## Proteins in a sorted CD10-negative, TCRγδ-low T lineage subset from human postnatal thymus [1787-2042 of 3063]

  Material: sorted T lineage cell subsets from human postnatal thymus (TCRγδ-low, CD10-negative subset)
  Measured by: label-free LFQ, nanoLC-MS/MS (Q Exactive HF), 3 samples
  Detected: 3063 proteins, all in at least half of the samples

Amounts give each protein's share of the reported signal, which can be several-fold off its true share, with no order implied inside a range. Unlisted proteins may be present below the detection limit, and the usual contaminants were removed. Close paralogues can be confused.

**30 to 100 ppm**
  ABI1, Abl interactor 1
  ABI3, ABI gene family member 3
  ACAA1, 3-ketoacyl-CoA thiolase, peroxisomal
  ACAD9, Complex I assembly factor ACAD9, mitochondrial
  ACADSB, Short/branched chain specific acyl-CoA dehydrogenase, mitochondrial
  ACAT1, Acetyl-CoA acetyltransferase, mitochondrial
  ACO1, Cytoplasmic aconitate hydratase
  ADNP, Activity-dependent neuroprotector homeobox protein
  ADPRS, ADP-ribosylhydrolase ARH3
  AFG3L2, Mitochondrial inner membrane m-AAA protease component AFG3L2
  AGA, N(4)-(beta-N-acetylglucosaminyl)-L-asparaginase
  AGO1, Protein argonaute-1
  AIMP2, Aminoacyl tRNA synthase complex-interacting multifunctional protein 2
  ALAD, Delta-aminolevulinic acid dehydratase
  ALOX5AP, Arachidonate 5-lipoxygenase-activating protein
  AMPD2, AMP deaminase 2
  AP3B1, AP-3 complex subunit beta-1
  AP3D1, AP-3 complex subunit delta-1
  APOBEC3C, DNA dC->dU-editing enzyme APOBEC-3C
  APPL1, DCC-interacting protein 13-alpha
  ARIH1, E3 ubiquitin-protein ligase ARIH1
  ARMC6, Armadillo repeat-containing protein 6
  ASMTL, Probable bifunctional dTTP/UTP pyrophosphatase/methyltransferase protein
  ATP2A2, Sarcoplasmic/endoplasmic reticulum calcium ATPase 2
  ATP5ME, ATP synthase F(0) complex subunit e, mitochondrial
  ATP6V1C1, V-type proton ATPase subunit C 1
  ATP6V1H, V-type proton ATPase subunit H
  ATXN3, Ataxin-3
  BAG5, BAG family molecular chaperone regulator 5
  BCKDHB, 2-oxoisovalerate dehydrogenase subunit beta, mitochondrial
  BRD8, Bromodomain-containing protein 8
  BRK1, Protein BRICK1
  BUD13, BUD13 homolog
  C19orf53, Leydig cell tumor 10 kDa protein homolog
  CARM1, Histone-arginine methyltransferase CARM1
  CASP7, Caspase-7
  CCDC12, Coiled-coil domain-containing protein 12
  CCDC124, Coiled-coil domain-containing protein 124
  CD3D, T-cell surface glycoprotein CD3 delta chain
  CD59, CD59 glycoprotein
  CDC40, Pre-mRNA-processing factor 17
  CENPC, Centromere protein C
  CFDP1, Craniofacial development protein 1
  CHD3, Chromodomain-helicase-DNA-binding protein 3
  CHLSN, Protein cholesin
  CHMP1B, Charged multivesicular body protein 1b
  CISD1, CDGSH iron-sulfur domain-containing protein 1
  CNP, 2',3'-cyclic-nucleotide 3'-phosphodiesterase
  COA6, Cytochrome c oxidase assembly factor 6 homolog
  COPG2, Coatomer subunit gamma-2
  COPS8, COP9 signalosome complex subunit 8
  COX7C, Cytochrome c oxidase subunit 7C, mitochondrial
  CPPED1, Serine/threonine-protein phosphatase CPPED1
  CPT2, Carnitine O-palmitoyltransferase 2, mitochondrial
  CTPS1, CTP synthase 1
  CTSS, Cathepsin S
  CUL1, Cullin-1
  CUL2, Cullin-2
  CUL5, Cullin-5
  CUTC, Copper homeostasis protein cutC homolog
  CYBC1, Cytochrome b-245 chaperone 1
  DDX60, Probable ATP-dependent RNA helicase DDX60
  DIS3, Exosome complex exonuclease RRP44
  DNAJC7, DnaJ homolog subfamily C member 7
  DNPH1, 5-hydroxymethyl-dUMP N-hydrolase
  DOK2, Docking protein 2
  DPP7, Dipeptidyl peptidase 2
  DPYD, Dihydropyrimidine dehydrogenase [NADP(+)]
  DRG1, Developmentally-regulated GTP-binding protein 1
  ECHDC1, Ethylmalonyl-CoA decarboxylase
  ECI1, Enoyl-CoA delta isomerase 1, mitochondrial
  EEF1E1, Eukaryotic translation elongation factor 1 epsilon-1
  EEFSEC, Selenocysteine-specific elongation factor
  EIF2B1, Translation initiation factor eIF2B subunit alpha
  EPS15L1, Epidermal growth factor receptor substrate 15-like 1
  EXOSC10, Exosome complex component 10
  EXOSC4, Exosome complex component RRP41
  EXOSC8, Exosome complex component RRP43
  FADD, FAS-associated death domain protein
  FAF1, FAS-associated factor 1
  FAM162A, Protein FAM162A
  FIS1, Mitochondrial fission 1 protein
  FKBP15, FK506-binding protein 15
  FLOT1, Flotillin-1
  FLOT2, Flotillin-2
  FN3KRP, Ketosamine-3-kinase
  GABPA, GA-binding protein alpha chain
  GALM, Galactose mutarotase
  GFM1, Elongation factor G, mitochondrial
  GMPPB, Mannose-1-phosphate guanylyltransferase catalytic subunit beta
  GNL1, Guanine nucleotide-binding protein-like 1
  GPSM3, G-protein-signaling modulator 3
  GRAP/GRAPL, GRB2-related adapter protein
  GRWD1, Glutamate-rich WD repeat-containing protein 1
  GSDMD, Gasdermin-D
  GSPT2, Eukaryotic peptide chain release factor GTP-binding subunit ERF3B
  GTF2F2, General transcription factor IIF subunit 2
  GTPBP1, GTP-binding protein 1
  GYS1, Glycogen [starch] synthase, muscle
  H6PD, GDH/6PGL endoplasmic bifunctional protein
  HAGH, Hydroxyacylglutathione hydrolase, mitochondrial
  HBS1L, HBS1-like protein
  HEATR1, HEAT repeat-containing protein 1
  HMGCL, Hydroxymethylglutaryl-CoA lyase, mitochondrial
  HPF1, Histone PARylation factor 1
  HYPK, Huntingtin-interacting protein K
  IAH1, Isoamyl acetate-hydrolyzing esterase 1 homolog
  IDI1, Isopentenyl-diphosphate Delta-isomerase 1
  IPO9, Importin-9
  IQGAP2, Ras GTPase-activating-like protein IQGAP2
  ISOC2, Isochorismatase domain-containing protein 2
  ISY1, Pre-mRNA-splicing factor ISY1 homolog
  KDM3B, Lysine-specific demethylase 3B
  KLC1, Kinesin light chain 1
  LAMP2, Lysosome-associated membrane glycoprotein 2
  LAMTOR1, Ragulator complex protein LAMTOR1
  LAMTOR5, Ragulator complex protein LAMTOR5
  LIG3, DNA ligase 3
  LMNA, Prelamin-A/C
  LRBA, Lipopolysaccharide-responsive and beige-like anchor protein
  LRCH4, Leucine-rich repeat and calponin homology domain-containing protein 4
  LYPLA2, Acyl-protein thioesterase 2
  LZIC, Protein LZIC
  MAP1S, Microtubule-associated protein 1S
  MAVS, Mitochondrial antiviral-signaling protein
  MAZ, Myc-associated zinc finger protein
  MCCC2, Methylcrotonoyl-CoA carboxylase beta chain, mitochondrial
  MEMO1, Protein MEMO1
  MIX23, Protein MIX23
  MOB3A, MOB kinase activator 3A
  MOGS, Mannosyl-oligosaccharide glucosidase
  MPST, 3-mercaptopyruvate sulfurtransferase
  MRPL1, Large ribosomal subunit protein uL1m
  MRPL12, Large ribosomal subunit protein bL12m
  MRPS31, Small ribosomal subunit protein mS31
  MTX2, Metaxin-2
  MYCBP, c-Myc-binding protein
  MYDGF, Myeloid-derived growth factor
  MYO5A, Unconventional myosin-Va
  MYO9B, Unconventional myosin-IXb
  NAGK, N-acetyl-D-glucosamine kinase
  NCBP3, Nuclear cap-binding protein subunit 3
  NCK1, SH2/SH3 adapter protein NCK1
  NDUFA13, NADH dehydrogenase [ubiquinone] 1 alpha subcomplex subunit 13
  NDUFB10, NADH dehydrogenase [ubiquinone] 1 beta subcomplex subunit 10
  NDUFB3, NADH dehydrogenase [ubiquinone] 1 beta subcomplex subunit 3
  NDUFB5, NADH dehydrogenase [ubiquinone] 1 beta subcomplex subunit 5, mitochondrial
  NDUFS4, NADH dehydrogenase [ubiquinone] iron-sulfur protein 4, mitochondrial
  NDUFS8, NADH dehydrogenase [ubiquinone] iron-sulfur protein 8, mitochondrial
  NECAP2, Adaptin ear-binding coat-associated protein 2
  NELFB, Negative elongation factor B
  NFYB, Nuclear transcription factor Y subunit beta
  NIFK, MKI67 FHA domain-interacting nucleolar phosphoprotein
  NIPBL, Nipped-B-like protein
  NOSIP, Nitric oxide synthase-interacting protein
  NRAS, GTPase NRas
  NUBP1, Cytosolic Fe-S cluster assembly factor NUBP1
  NUBP2, Cytosolic Fe-S cluster assembly factor NUBP2
  NUDCD1, NudC domain-containing protein 1
  NUDCD2, NudC domain-containing protein 2
  NUDT1, Oxidized purine nucleoside triphosphate hydrolase
  NUP37, Nucleoporin Nup37
  NUP43, Nucleoporin Nup43
  NUP58, Nucleoporin p58/p45
  OAS3, 2'-5'-oligoadenylate synthase 3
  OCIAD1, OCIA domain-containing protein 1
  OCIAD2, OCIA domain-containing protein 2
  PABPC4, Polyadenylate-binding protein 4
  PANK4, 4'-phosphopantetheine phosphatase
  PAPSS1, Bifunctional 3'-phosphoadenosine 5'-phosphosulfate synthase 1
  PARN, Poly(A)-specific ribonuclease PARN
  PDCL3, Phosducin-like protein 3
  PDE6D, Retinal rod rhodopsin-sensitive cGMP 3',5'-cyclic phosphodiesterase subunit delta
  PDHX, Pyruvate dehydrogenase protein X component, mitochondrial
  PDPR, Pyruvate dehydrogenase phosphatase regulatory subunit, mitochondrial
  PEA15, Astrocytic phosphoprotein PEA-15
  PEF1, Peflin
  PELP1, Proline-, glutamic acid- and leucine-rich protein 1
  PFDN4, Prefoldin subunit 4
  PITPNA, Phosphatidylinositol transfer protein alpha isoform
  PKN1, Serine/threonine-protein kinase N1
  PLEKHF1, Pleckstrin homology domain-containing family F member 1
  PMM2, Phosphomannomutase 2
  PMVK, Phosphomevalonate kinase
  PPAT, Amidophosphoribosyltransferase
  PPM1F, Protein phosphatase 1F
  PPP6R3, Serine/threonine-protein phosphatase 6 regulatory subunit 3
  PRDX4, Peroxiredoxin-4
  PRKACA, cAMP-dependent protein kinase catalytic subunit alpha
  PRKD2, Serine/threonine-protein kinase D2
  PRRC1, Protein PRRC1
  PTPN2, Tyrosine-protein phosphatase non-receptor type 2
  PTRHD1, Putative peptidyl-tRNA hydrolase PTRHD1
  PURB, Transcriptional regulator protein Pur-beta
  PWP1, Periodic tryptophan protein 1 homolog
  RAB35, Ras-related protein Rab-35
  RASGRP2, RAS guanyl-releasing protein 2
  RBM27, RNA-binding protein 27
  RCOR1, REST corepressor 1
  REL, Proto-oncogene c-Rel
  RFC4, Replication factor C subunit 4
  RFTN1, Raftlin
  RNASEH2B, Ribonuclease H2 subunit B
  RNF113A, E3 ubiquitin-protein ligase RNF113A
  RNF40, E3 ubiquitin-protein ligase BRE1B
  RRM1, Ribonucleoside-diphosphate reductase large subunit
  RSF1, Remodeling and spacing factor 1
  RSU1, Ras suppressor protein 1
  RUNX3, Runt-related transcription factor 3
  S100A9, Protein S100-A9
  SAP30BP, SAP30-binding protein
  SBDS, Ribosome maturation protein SBDS
  SBF1, Myotubularin-related protein 5
  SCAF4, SR-related and CTD-associated factor 4
  SEC11A, Signal peptidase complex catalytic subunit SEC11A
  SEC23A, Protein transport protein Sec23A
  SEC61A1, Protein transport protein Sec61 subunit alpha isoform 1
  SERPINH1, Serpin H1
  SLC25A1, Tricarboxylate transport protein, mitochondrial
  SMAP2, Stromal membrane-associated protein 2
  SMARCAD1, SWI/SNF-related matrix-associated actin-dependent regulator of chromatin subfamily A containing DEAD/H box 1
  SNX12, Sorting nexin-12
  SNX3, Sorting nexin-3
  SPCS1, Signal peptidase complex subunit 1
  SSR1, Translocon-associated protein subunit alpha
  STAM, Signal transducing adapter molecule 1
  STAT4, Signal transducer and activator of transcription 4
  STAT6, Signal transducer and activator of transcription 6
  STK17B, Serine/threonine-protein kinase 17B
  STK38, Serine/threonine-protein kinase 38
  SUMF2, Inactive C-alpha-formylglycine-generating enzyme 2
  TACC3, Transforming acidic coiled-coil-containing protein 3
  TFCP2, Alpha-globin transcription factor CP2
  TIMM44, Mitochondrial import inner membrane translocase subunit TIM44
  TNPO3, Transportin-3
  TOMM22, Mitochondrial import receptor subunit TOM22 homolog
  TOP2A, DNA topoisomerase 2-alpha
  TPRKB, EKC/KEOPS complex subunit TPRKB
  TRAP1, Heat shock protein 75 kDa, mitochondrial
  TRNT1, CCA tRNA nucleotidyltransferase 1, mitochondrial
  TSPAN14, Tetraspanin-14
  TUBG1/TUBG2, Tubulin gamma-1 chain
  TXNL4A, Thioredoxin-like protein 4A
  UBE2G1, Ubiquitin-conjugating enzyme E2 G1
  UBE2K, Ubiquitin-conjugating enzyme E2 K
  UMPS, Uridine 5'-monophosphate synthase
  UTP14A, U3 small nucleolar RNA-associated protein 14 homolog A
  VAPB, Vesicle-associated membrane protein-associated protein B/C
  VIRMA, Protein virilizer homolog
  WDR77, Methylosome protein WDR77
  WTAP, Pre-mRNA-splicing regulator WTAP
  XPO7, Exportin-7
  ZC3H11A, Zinc finger CCCH domain-containing protein 11A
  ZC3H14, Zinc finger CCCH domain-containing protein 14
  ZC3HC1, Zinc finger C3HC-type protein 1
  ZNF428, Zinc finger protein 428